**Uncharacterized protein (5573712) in Aedes aegypti**

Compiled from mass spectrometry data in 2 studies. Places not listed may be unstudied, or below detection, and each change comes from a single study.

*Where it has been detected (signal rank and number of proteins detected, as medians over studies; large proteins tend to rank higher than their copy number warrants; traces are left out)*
- testis (Aedes aegypti with Wolbachia pipientis): rank 250 of 2400 (1 study)
- embryo (Aedes aegypti with Wolbachia pipientis): rank 240 of 1000 (1 study)
- Aag-2 cells: rank 770 of 1400 (1 study)